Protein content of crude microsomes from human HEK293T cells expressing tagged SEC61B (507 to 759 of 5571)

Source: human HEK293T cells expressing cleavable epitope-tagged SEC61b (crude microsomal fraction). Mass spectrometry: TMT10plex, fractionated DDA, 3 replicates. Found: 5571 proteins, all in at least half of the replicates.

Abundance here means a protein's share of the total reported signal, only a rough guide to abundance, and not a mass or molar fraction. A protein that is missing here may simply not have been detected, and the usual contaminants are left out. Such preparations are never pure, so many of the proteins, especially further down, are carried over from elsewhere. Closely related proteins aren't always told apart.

507. Zinc finger protein 624 (ZNF624) — 0.034%, known location: nucleus
508. DNA topoisomerase 2-alpha (TOP2A) — 0.034%, known location: cytoplasm and nucleus
509. Histone-binding protein RBBP4 (RBBP4) — 0.034%, known location: nucleus and chromosome
510. Zinc finger protein 761 (ZNF761) — 0.034%, known location: nucleus
511. Zinc finger protein 62 homolog (ZFP62) — 0.034%, known location: nucleus
512. Putative RNA-binding protein Luc7-like 1 (LUC7L) — 0.034%
513. Unconventional myosin-Ic (MYO1C) — 0.034%, known location: cytoplasm and nucleus
514. RNA-binding protein 8A (RBM8A) — 0.033%, known location: nucleus and cytoplasm
515. Zinc finger CCCH domain-containing protein 14 (ZC3H14) — 0.033%, known location: nucleus and cytoplasm
516. A-kinase anchor protein 12 (AKAP12) — 0.033%, known location: cytoplasm and cell cortex
517. Annexin A5 (ANXA5) — 0.033%
518. Splicing factor 3A subunit 1 (SF3A1) — 0.033%, known location: nucleus
519. DNA topoisomerase 2-beta (TOP2B) — 0.033%, known location: nucleus and nucleolus
520. Importin-5 (IPO5) — 0.033%, known location: cytoplasm and nucleus
521. Crooked neck-like protein 1 (CRNKL1) — 0.033%, known location: nucleus
522. Zinc finger protein 397 (ZNF397) — 0.033%, known location: nucleus and cytoplasm
523. Procollagen galactosyltransferase 1 (COLGALT1) — 0.033%, known location: endoplasmic reticulum
524. Signal recognition particle subunit SRP68 (SRP68) — 0.033%, known location: cytoplasm and nucleus
525. 14-3-3 protein beta/alpha (YWHAB) — 0.033%, known location: cytoplasm and melanosome
526. Exosome RNA helicase MTR4 (MTREX) — 0.033%, known location: nucleus and nucleoplasm
527. DnaJ homolog subfamily C member 8 (DNAJC8) — 0.033%, known location: nucleus
528. Ribosomal biogenesis protein LAS1L (LAS1L) — 0.033%, known location: nucleus and nucleolus
529. Far upstream element-binding protein 3 (FUBP3) — 0.033%, known location: nucleus
530. Cofilin-1 (CFL1) — 0.033%, known location: nucleus and cytoplasm
531. Zinc finger protein 189 (ZNF189) — 0.033%, known location: nucleus
532. Zinc finger protein 184 (ZNF184) — 0.033%, known location: nucleus
533. Cathepsin D (CTSD) — 0.032%, known location: lysosome and melanosome
534. Very-long-chain (3R)-3-hydroxyacyl-CoA dehydratase 3 (HACD3) — 0.032%, known location: endoplasmic reticulum
535. Filamin-B (FLNB) — 0.032%, known location: cytoplasm and cell cortex
536. Serine palmitoyltransferase 1 (SPTLC1) — 0.032%, known location: endoplasmic reticulum
537. RNA-binding protein FXR1 (FXR1) — 0.032%, known location: cytoplasm and cytoplasmic ribonucleoprotein granule
538. Glutathione synthetase (GSS) — 0.032%
539. Zinc finger protein 449 (ZNF449) — 0.032%, known location: nucleus
540. U3 small nucleolar RNA-associated protein 14 homolog A (UTP14A) — 0.032%, known location: nucleus and nucleolus
541. Zinc finger and SCAN domain-containing protein 21 (ZSCAN21) — 0.032%, known location: nucleus
542. Transmembrane protein 87A (TMEM87A) — 0.032%, known location: cell membrane and Golgi
543. V-type proton ATPase subunit d 1 (ATP6V0D1) — 0.032%, known location: membrane and lysosome
544. Dolichyl-diphosphooligosaccharide--protein glycosyltransferase 48 kDa subunit (DDOST) — 0.032%, known location: endoplasmic reticulum
545. Proteasome subunit alpha type-6 (PSMA6) — 0.032%, known location: cytoplasm and nucleus
546. Zinc finger protein 714 (ZNF714) — 0.032%, known location: nucleus
547. Small ribosomal subunit protein eS24 (RPS24) — 0.032%, known location: cytoplasm and nucleus
548. Nuclear pore complex protein Nup93 (NUP93) — 0.032%, known location: nucleus and nuclear pore complex
549. Zinc finger protein 254 (ZNF254) — 0.032%, known location: nucleus
550. Zinc finger protein 721 (ZNF721) — 0.032%, known location: nucleus
551. WD repeat-containing protein 18 (WDR18) — 0.032%, known location: nucleus and nucleolus
552. Proteasome subunit alpha type-1 (PSMA1) — 0.032%, known location: cytoplasm and nucleus
553. Zinc finger and SCAN domain-containing protein 29 (ZSCAN29) — 0.032%, known location: nucleus
554. Small subunit processome component 20 homolog (UTP20) — 0.032%, known location: nucleus and nucleolus
555. Endoplasmic reticulum resident protein 44 (ERP44) — 0.032%, known location: endoplasmic reticulum
556. Eukaryotic translation initiation factor 3 subunit L (EIF3L) — 0.032%, known location: cytoplasm
557. Tubulin beta-6 chain (TUBB6) — 0.032%, known location: cytoplasm and cytoskeleton
558. Exosome complex component 10 (EXOSC10) — 0.032%, known location: cytoplasm and nucleus
559. ATP synthase F(1) complex subunit beta, mitochondrial (ATP5F1B) — 0.032%, known location: mitochondrion
560. Pumilio homolog 1 (PUM1) — 0.032%, known location: cytoplasm and p-body
561. Leucine-rich repeat-containing protein 59 (LRRC59) — 0.031%, known location: microsome membrane and endoplasmic reticulum
562. Phosphoserine aminotransferase (PSAT1) — 0.031%
563. ATP-binding cassette sub-family D member 3 (ABCD3) — 0.031%, known location: peroxisome
564. DNA replication licensing factor MCM7 (MCM7) — 0.031%, known location: nucleus and chromosome
565. Sarcolemmal membrane-associated protein (SLMAP) — 0.031%, known location: cell membrane and sarcolemma
566. Endothelin-converting enzyme 1 (ECE1) — 0.031%, known location: cell membrane
567. Pre-rRNA-processing protein TSR1 homolog (TSR1) — 0.031%, known location: nucleus and nucleolus
568. V-type proton ATPase subunit E 1 (ATP6V1E1) — 0.031%, known location: apical cell membrane and cytoplasmic vesicle
569. Structural maintenance of chromosomes protein 2 (SMC2) — 0.031%, known location: nucleus and cytoplasm
570. Ribosomal RNA processing protein 1 homolog B (RRP1B) — 0.031%, known location: nucleus and nucleolus
571. Aspartate aminotransferase, mitochondrial (GOT2) — 0.031%, known location: mitochondrion and cell membrane
572. 26S proteasome regulatory subunit 10B (PSMC6) — 0.031%, known location: cytoplasm and nucleus
573. E3 ubiquitin-protein ligase HERC2 (HERC2) — 0.031%, known location: cytoplasm and cytoskeleton
574. Metastasis-associated protein MTA2 (MTA2) — 0.031%, known location: nucleus
575. Ran GTPase-activating protein 1 (RANGAP1) — 0.03%, known location: cytoplasm and nucleus
576. Hydroxysteroid dehydrogenase-like protein 2 (HSDL2) — 0.03%, known location: peroxisome and mitochondrion
577. Nuclear valosin-containing protein-like (NVL) — 0.03%, known location: nucleus and nucleoplasm
578. Nucleolar and coiled-body phosphoprotein 1 (NOLC1) — 0.03%, known location: nucleus and nucleolus
579. Protein O-mannosyl-transferase TMTC3 (TMTC3) — 0.03%, known location: membrane and endoplasmic reticulum
580. Glycogenin-1 (GYG1) — 0.03%, known location: cytoplasm and nucleus
581. Cell growth-regulating nucleolar protein (LYAR) — 0.03%, known location: nucleus and nucleolus
582. Chromodomain-helicase-DNA-binding protein 4 (CHD4) — 0.03%, known location: nucleus and cytoplasm
583. Membrane-associated progesterone receptor component 1 (PGRMC1) — 0.03%, known location: microsome membrane and smooth endoplasmic reticulum membrane
584. Pumilio homolog 3 (PUM3) — 0.03%, known location: nucleus and nucleolus
585. Pre-mRNA-splicing factor RBM22 (RBM22) — 0.03%, known location: nucleus and cytoplasm
586. Ras GTPase-activating protein-binding protein 2 (G3BP2) — 0.03%, known location: cytoplasm and stress granule
587. DnaJ homolog subfamily B member 11 (DNAJB11) — 0.03%, known location: endoplasmic reticulum
588. Prolyl 4-hydroxylase subunit alpha-1 (P4HA1) — 0.03%, known location: endoplasmic reticulum
589. Tropomodulin-3 (TMOD3) — 0.03%, known location: cytoplasm and cytoskeleton
590. G patch domain-containing protein 4 (GPATCH4) — 0.03%
591. RNA cytosine C(5)-methyltransferase NSUN2 (NSUN2) — 0.03%, known location: nucleus and nucleolus
592. Regulator of chromosome condensation (RCC1) — 0.03%, known location: nucleus and chromosome
593. Protein diaphanous homolog 1 (DIAPH1) — 0.03%, known location: cell membrane and cell projection
594. Acyl-CoA dehydrogenase family member 11 (ACAD11) — 0.03%, known location: peroxisome and mitochondrion
595. Polypyrimidine tract-binding protein 3 (PTBP3) — 0.03%
596. Zinc finger CCCH domain-containing protein 11A (ZC3H11A) — 0.03%, known location: nucleus
597. Ribosome biogenesis protein NSA2 homolog (NSA2) — 0.029%, known location: nucleus and nucleolus
598. RuvB-like 2 (RUVBL2) — 0.029%, known location: nucleus and nucleoplasm
599. Ras-related protein Rab-6B (RAB6B) — 0.029%, known location: Golgi and endoplasmic reticulum
600. Ribosome biogenesis protein BOP1 (BOP1) — 0.029%, known location: nucleus and nucleolus
601. DNA-directed RNA polymerase II subunit RPB1 (POLR2A) — 0.029%, known location: nucleus and cytoplasm
602. Dolichyl-diphosphooligosaccharide--protein glycosyltransferase subunit STT3B (STT3B) — 0.029%, known location: endoplasmic reticulum
603. Signal recognition particle receptor subunit beta (SRPRB) — 0.029%, known location: endoplasmic reticulum
604. Girdin (CCDC88A) — 0.029%, known location: cell membrane and cytoplasm
605. Polypyrimidine tract-binding protein 2 (PTBP2) — 0.029%, known location: nucleus
606. DNA replication licensing factor MCM6 (MCM6) — 0.029%, known location: nucleus and chromosome
607. ADP/ATP translocase 2 (SLC25A5) — 0.029%, known location: mitochondrion and membrane
608. Cytospin-B (SPECC1) — 0.029%, known location: nucleus and membrane
609. U2 snRNP-associated SURP motif-containing protein (U2SURP) — 0.029%, known location: nucleus
610. Ras-related protein Rap-1b (RAP1B) — 0.029%, known location: cell membrane and cytoplasm
611. U3 small nucleolar RNA-associated protein 4 homolog (UTP4) — 0.029%, known location: nucleus and nucleolus
612. Ras-related protein Rap-1A (RAP1A) — 0.029%, known location: cell membrane and cytoplasm
613. High mobility group protein B2 (HMGB2) — 0.029%, known location: nucleus and chromosome
614. Cytochrome b-c1 complex subunit Rieske, mitochondrial (UQCRFS1) — 0.028%, known location: mitochondrion
615. Serine/arginine-rich splicing factor 8 (SRSF8) — 0.028%, known location: nucleus
616. Vinculin (VCL) — 0.028%, known location: cell membrane and cell junction
617. Peptidyl-prolyl cis-trans isomerase FKBP4 (FKBP4) — 0.028%, known location: cytoplasm and cytosol
618. Torsin-1A-interacting protein 2 (TOR1AIP2) — 0.028%, known location: endoplasmic reticulum and nucleus
619. SNW domain-containing protein 1 (SNW1) — 0.028%, known location: nucleus
620. U5 small nuclear ribonucleoprotein 40 kDa protein (SNRNP40) — 0.028%, known location: nucleus
621. Vesicle-associated membrane protein-associated protein B/C (VAPB) — 0.028%, known location: endoplasmic reticulum
622. Protein transport protein Sec61 subunit alpha isoform 1 (SEC61A1) — 0.028%, known location: endoplasmic reticulum
623. Calumenin (CALU) — 0.028%, known location: endoplasmic reticulum and Golgi
624. Glycogen phosphorylase, brain form (PYGB) — 0.028%
625. Proteasome subunit alpha type-5 (PSMA5) — 0.028%, known location: cytoplasm and nucleus
626. Proliferating cell nuclear antigen (PCNA) — 0.028%, known location: nucleus
627. RuvB-like 1 (RUVBL1) — 0.028%, known location: nucleus and nucleoplasm
628. Prohibitin-2 (PHB2) — 0.028%, known location: mitochondrion and cytoplasm
629. Non-selective voltage-gated ion channel VDAC1 (VDAC1) — 0.028%, known location: mitochondrion and cell membrane
630. KH domain-containing, RNA-binding, signal transduction-associated protein 1 (KHDRBS1) — 0.028%, known location: nucleus and cytoplasm
631. DnaJ homolog subfamily B member 12 (DNAJB12) — 0.028%, known location: endoplasmic reticulum and nucleus
632. E3 ubiquitin-protein ligase HUWE1 (HUWE1) — 0.028%, known location: cytoplasm and nucleus
633. Glycogen debranching enzyme (AGL) — 0.028%, known location: cytoplasm
634. WD40 repeat-containing protein SMU1 (SMU1) — 0.028%, known location: cytoplasm and nucleus
635. Flotillin-1 (FLOT1) — 0.027%, known location: cell membrane and endosome
636. Lanosterol 14-alpha demethylase (CYP51A1) — 0.027%, known location: endoplasmic reticulum and microsome membrane
637. Apoptotic chromatin condensation inducer in the nucleus (ACIN1) — 0.027%, known location: nucleus and nucleoplasm
638. cAMP-dependent protein kinase type II-alpha regulatory subunit (PRKAR2A) — 0.027%, known location: cytoplasm and cell membrane
639. Eukaryotic translation initiation factor 4H (EIF4H) — 0.027%, known location: cytoplasm and perinuclear region
640. Lysine-rich nucleolar protein 1 (KNOP1) — 0.027%, known location: nucleus and nucleolus
641. Procollagen-lysine,2-oxoglutarate 5-dioxygenase 1 (PLOD1) — 0.027%, known location: rough endoplasmic reticulum membrane
642. Bystin (BYSL) — 0.027%, known location: cytoplasm and nucleus
643. Amino acid transporter heavy chain SLC3A2 (SLC3A2) — 0.027%, known location: apical cell membrane and cell membrane
644. RNA-binding protein 39 (RBM39) — 0.027%, known location: nucleus
645. Cyclin-dependent kinase 1 (CDK1) — 0.027%, known location: nucleus and cytoplasm
646. ERO1-like protein alpha (ERO1A) — 0.027%, known location: endoplasmic reticulum and Golgi
647. 26S proteasome non-ATPase regulatory subunit 13 (PSMD13) — 0.027%
648. ER membrane protein complex subunit 10 (EMC10) — 0.027%, known location: endoplasmic reticulum and secreted
649. Erlin-1 (ERLIN1) — 0.027%, known location: endoplasmic reticulum
650. E3 ubiquitin-protein ligase UBR4 (UBR4) — 0.027%, known location: cytoplasm and cytoskeleton
651. Gem-associated protein 5 (GEMIN5) — 0.027%, known location: nucleus and nucleoplasm
652. Neuroplastin (NPTN) — 0.027%, known location: cell membrane and postsynaptic density
653. Ras-related protein Ral-A (RALA) — 0.026%, known location: cell membrane and cleavage furrow
654. Obg-like ATPase 1 (OLA1) — 0.026%, known location: cytoplasm and nucleus
655. Dimethyladenosine transferase (DIMT1) — 0.026%, known location: nucleus and nucleoplasm
656. WD repeat-containing protein 75 (WDR75) — 0.026%, known location: nucleus and nucleolus
657. ER membrane protein complex subunit 1 (EMC1) — 0.026%, known location: endoplasmic reticulum
658. Zinc finger CCCH-type antiviral protein 1 (ZC3HAV1) — 0.026%, known location: cytoplasm and nucleus
659. Translin-associated protein X (TSNAX) — 0.026%, known location: cytoplasm and perinuclear region
660. Alanine--tRNA ligase, cytoplasmic (AARS1) — 0.026%, known location: cytoplasm and nucleus
661. Polyadenylate-binding protein 4-like (PABPC4L) — 0.026%
662. CTP synthase 1 (CTPS1) — 0.026%, known location: cytoplasm and cytosol
663. N-alpha-acetyltransferase 15, NatA auxiliary subunit (NAA15) — 0.026%, known location: cytoplasm and nucleus
664. Eukaryotic translation initiation factor 4 gamma 3 (EIF4G3) — 0.026%
665. Heat shock protein 75 kDa, mitochondrial (TRAP1) — 0.026%, known location: mitochondrion
666. 26S proteasome non-ATPase regulatory subunit 11 (PSMD11) — 0.026%, known location: nucleus and cytoplasm
667. 2',3'-cyclic-nucleotide 3'-phosphodiesterase (CNP) — 0.026%, known location: membrane and melanosome
668. Syntaxin-3 (STX3) — 0.026%, known location: apical cell membrane and nucleus
669. Nucleolar protein 10 (NOL10) — 0.026%, known location: nucleus and nucleolus
670. Proteasome subunit alpha type-7 (PSMA7) — 0.026%, known location: cytoplasm and nucleus
671. LIM domain and actin-binding protein 1 (LIMA1) — 0.026%, known location: cytoplasm and cell junction
672. DNA repair nuclease/redox regulator APEX1 (APEX1) — 0.026%, known location: nucleus and nucleolus
673. Desmoglein-2 (DSG2) — 0.026%, known location: cell membrane and cell junction
674. Ribosome biogenesis protein WDR12 (WDR12) — 0.026%, known location: nucleus and nucleolus
675. Neurofilament medium polypeptide (NEFM) — 0.026%, known location: cytoplasm and cytoskeleton
676. Spermatid perinuclear RNA-binding protein (STRBP) — 0.026%, known location: cytoplasm
677. Eukaryotic translation initiation factor 5B (EIF5B) — 0.026%, known location: cytoplasm
678. Transmembrane emp24 domain-containing protein 7 (TMED7) — 0.026%, known location: endoplasmic reticulum and Golgi
679. Creatine kinase B-type (CKB) — 0.026%, known location: cytoplasm and cytosol
680. DNA replication licensing factor MCM3 (MCM3) — 0.026%, known location: nucleus and chromosome
681. Alpha-actinin-4 (ACTN4) — 0.026%, known location: nucleus and cytoplasm
682. Golgi-specific brefeldin A-resistance guanine nucleotide exchange factor 1 (GBF1) — 0.026%, known location: Golgi and endoplasmic reticulum
683. Ras-related protein Rab-18 (RAB18) — 0.026%, known location: endoplasmic reticulum and Golgi
684. Malectin (MLEC) — 0.026%, known location: endoplasmic reticulum
685. Transmembrane protein 43 (TMEM43) — 0.026%, known location: endoplasmic reticulum and nucleus
686. Ras-related protein Rab-13 (RAB13) — 0.025%, known location: cell membrane and cytoplasmic vesicle membrane
687. Eukaryotic translation initiation factor 3 subunit G (EIF3G) — 0.025%, known location: cytoplasm and nucleus
688. Ribosome biogenesis protein NOP53 (NOP53) — 0.025%, known location: nucleus and nucleolus
689. Translocation protein SEC63 homolog (SEC63) — 0.025%, known location: endoplasmic reticulum
690. Caprin-1 (CAPRIN1) — 0.025%, known location: cytoplasm and cytoplasmic ribonucleoprotein granule
691. Serine/threonine-protein phosphatase 2A 65 kDa regulatory subunit A alpha isoform (PPP2R1A) — 0.025%, known location: cytoplasm and nucleus
692. Histone-binding protein RBBP7 (RBBP7) — 0.025%, known location: nucleus
693. Eukaryotic translation initiation factor 3 subunit F (EIF3F) — 0.025%, known location: cytoplasm
694. BTB/POZ domain-containing protein 2 (BTBD2) — 0.025%, known location: cytoplasm
695. Protein Red (IK) — 0.025%, known location: nucleus and nucleoplasm
696. Heat shock 70 kDa protein 4L (HSPA4L) — 0.025%, known location: cytoplasm and nucleus
697. Coiled-coil domain-containing protein 86 (CCDC86) — 0.025%, known location: nucleus and chromosome
698. Src substrate cortactin (CTTN) — 0.025%, known location: cytoplasm and cytoskeleton
699. Cytoskeleton-associated protein 5 (CKAP5) — 0.025%, known location: cytoplasm and cytoskeleton
700. A-kinase anchor protein 17A (AKAP17A) — 0.025%, known location: nucleus
701. Coatomer subunit delta (ARCN1) — 0.025%, known location: cytoplasm and Golgi
702. Transforming protein RhoA (RHOA) — 0.025%, known location: cell membrane and cytoplasm
703. MKI67 FHA domain-interacting nucleolar phosphoprotein (NIFK) — 0.025%, known location: nucleus and nucleolus
704. Reticulocalbin-2 (RCN2) — 0.025%, known location: endoplasmic reticulum
705. tRNA (guanine(27)-N(2))-dimethyltransferase (TRMT1L) — 0.025%, known location: nucleus and nucleolus
706. Surfeit locus protein 6 (SURF6) — 0.025%, known location: nucleus and nucleoplasm
707. MICOS complex subunit MIC60 (IMMT) — 0.025%, known location: mitochondrion
708. U4/U6.U5 tri-snRNP-associated protein 1 (SART1) — 0.025%, known location: nucleus
709. Voltage-gated monoatomic cation channel TMEM109 (TMEM109) — 0.025%, known location: nucleus and endoplasmic reticulum
710. Golgin subfamily A member 5 (GOLGA5) — 0.025%, known location: Golgi
711. Small nuclear ribonucleoprotein Sm D2 (SNRPD2) — 0.025%, known location: cytoplasm and cytosol
712. Laminin subunit alpha-5 (LAMA5) — 0.025%, known location: secreted and extracellular space
713. Far upstream element-binding protein 1 (FUBP1) — 0.025%, known location: nucleus
714. Chloride channel CLIC-like protein 1 (CLCC1) — 0.024%, known location: endoplasmic reticulum
715. BOS complex subunit NCLN (NCLN) — 0.024%, known location: endoplasmic reticulum
716. ATP-dependent RNA helicase DDX1 (DDX1) — 0.024%, known location: nucleus and cytoplasm
717. BUD13 homolog (BUD13) — 0.024%, known location: nucleus
718. Thioredoxin-related transmembrane protein 2 (TMX2) — 0.024%, known location: endoplasmic reticulum and mitochondrion
719. Band 4.1-like protein 3 (EPB41L3) — 0.024%, known location: cytoplasm and cytoskeleton
720. Thioredoxin domain-containing protein 5 (TXNDC5) — 0.024%, known location: endoplasmic reticulum
721. A-kinase anchor protein 9 (AKAP9) — 0.024%, known location: Golgi and cytoplasm
722. WW domain-binding protein 11 (WBP11) — 0.024%, known location: nucleus and cytoplasm
723. Proteasome subunit beta type-1 (PSMB1) — 0.024%, known location: cytoplasm and nucleus
724. Zinc finger and BTB domain-containing protein 11 (ZBTB11) — 0.024%, known location: nucleus and nucleolus
725. Spliceosome RNA helicase DDX39B (DDX39B) — 0.024%, known location: nucleus and cytoplasm
726. Histone deacetylase 1 (HDAC1) — 0.024%, known location: nucleus
727. Periphilin-1 (PPHLN1) — 0.024%, known location: nucleus and cytoplasm
728. Transcriptional repressor CTCF (CTCF) — 0.024%, known location: nucleus and nucleoplasm
729. UPF0488 protein C8orf33 (C8orf33) — 0.024%
730. Structural maintenance of chromosomes protein 4 (SMC4) — 0.024%, known location: nucleus and cytoplasm
731. Proteasome subunit beta type-5 (PSMB5) — 0.024%, known location: cytoplasm and nucleus
732. Hsc70-interacting protein (ST13) — 0.024%, known location: cytoplasm
733. Exosome complex component RRP45 (EXOSC9) — 0.024%, known location: cytoplasm and nucleus
734. Interferon-inducible double-stranded RNA-dependent protein kinase activator A (PRKRA) — 0.024%, known location: cytoplasm and perinuclear region
735. Transformer-2 protein homolog beta (TRA2B) — 0.024%, known location: nucleus
736. Nuclear pore membrane glycoprotein 210 (NUP210) — 0.024%, known location: nucleus and nuclear pore complex
737. Syntaxin-12 (STX12) — 0.024%, known location: endosome membrane and Golgi
738. CDK5 regulatory subunit-associated protein 3 (CDK5RAP3) — 0.024%, known location: endoplasmic reticulum and cytoplasm
739. Melanoma inhibitory activity protein 2 (MIA2) — 0.024%, known location: endoplasmic reticulum
740. Nuclear migration protein nudC (NUDC) — 0.023%, known location: cytoplasm and cytoskeleton
741. Transportin-1 (TNPO1) — 0.023%, known location: cytoplasm and nucleus
742. Proteasome subunit beta type-2 (PSMB2) — 0.023%, known location: cytoplasm and nucleus
743. Coiled-coil domain-containing protein 124 (CCDC124) — 0.023%, known location: cytoplasm and cytoskeleton
744. Unconventional myosin-XVIIIa (MYO18A) — 0.023%, known location: Golgi and cytoplasm
745. V-type proton ATPase subunit F (ATP6V1F) — 0.023%, known location: cytoplasmic vesicle and secretory vesicle
746. Heterogeneous nuclear ribonucleoprotein H2 (HNRNPH2) — 0.023%, known location: nucleus and nucleoplasm
747. C-Jun-amino-terminal kinase-interacting protein 4 (SPAG9) — 0.023%, known location: cytoplasm and perinuclear region
748. Lamina-associated polypeptide 2, isoform alpha (TMPO) — 0.023%, known location: nucleus and chromosome
749. Scaffold attachment factor B1 (SAFB) — 0.023%, known location: nucleus
750. Neuroblast differentiation-associated protein AHNAK (AHNAK) — 0.023%, known location: nucleus
751. Breast cancer type 2 susceptibility protein (BRCA2) — 0.023%, known location: nucleus and cytoplasm
752. Pericentrin (PCNT) — 0.022%, known location: cytoplasm and cytoskeleton
753. Transmembrane 9 superfamily member 2 (TM9SF2) — 0.022%, known location: endosome membrane and Golgi
754. Small ribosomal subunit protein eS17 (RPS17) — 0.022%, known location: cytoplasm and nucleus
755. Trifunctional purine biosynthetic protein adenosine-3 (GART) — 0.022%
756. Probable RNA-binding protein 19 (RBM19) — 0.022%, known location: nucleus and nucleolus
757. Ras-related protein Rab-2B (RAB2B) — 0.022%, known location: cell membrane and endoplasmic reticulum
758. Pre-mRNA-splicing factor ATP-dependent RNA helicase DHX16 (DHX16) — 0.022%, known location: nucleus and nucleoplasm
759. Ras-related protein Rab-15 (RAB15) — 0.022%, known location: cell membrane